Glucosidase 2 subunit beta (GTB1), Saccharomyces cerevisiae

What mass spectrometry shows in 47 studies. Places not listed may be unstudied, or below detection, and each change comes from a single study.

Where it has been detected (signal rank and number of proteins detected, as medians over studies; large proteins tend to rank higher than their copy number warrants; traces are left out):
cultured cells [rank 2000 of 3700 (42 studies, middle half 1500 to 2200)]

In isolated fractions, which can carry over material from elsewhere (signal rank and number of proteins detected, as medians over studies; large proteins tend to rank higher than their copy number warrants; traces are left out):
cultured cells, ER membranes, Rtn1 immunoisolation [rank 70 of 1600 (1 study)]
cultured cells, crude membranes [rank 620 of 3500 (1 study)]
cultured cells, vacuoles [rank 560 of 2100 (1 study)]
cultured cells, ER membranes, Elo3 immunoisolation [rank 630 of 2100 (1 study)]

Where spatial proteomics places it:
endoplasmic reticulum [yeast cells]

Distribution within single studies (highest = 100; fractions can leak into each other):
fractions of cultured cells: ER membranes, Rtn1 immunoisolation 100, crude membranes 9, whole 8, carbonate-washed membranes 4
fractions of cultured cells: 100 kDa filter retentate 100, 30 kDa filter retentate 8, 50 kDa filter retentate 4
fractions of cultured cells: 6,000 g pellet 100, 3,000 g pellet 78, 1,000 g pellet 70, 12,000 g pellet 40, down to 78,000 g pellet 1

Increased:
wild-type Saccharomyces cerevisiae cells grown in SCD medium; tunicamycin (4 h) vs untreated: 1.5x (n=4)
Saccharomyces cerevisiae cells; UPF3 deletion vs wild type: 1.5x (n=4)
whole-cell homogenate of Saccharomyces cerevisiae (strain SSY122) cells grown in SCD medium; 2 ug/ml tunicamycin (3 h) vs untreated: 2.8x (n=3)

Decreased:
soluble fraction of Saccharomyces cerevisiae cultures; 46 °C for 10 min vs 25 °C: quantified only in 25 °C (n=3)
soluble fraction of Saccharomyces cerevisiae cultures; 46 °C for 30 min vs 25 °C: quantified only in 25 °C (n=3)
glucose-limited chemostat cultures of Saccharomyces cerevisiae CEN.PK113-7D; two-compartment scale-down system with glucose gradients vs single well-mixed chemostat: 1.8x (n=18)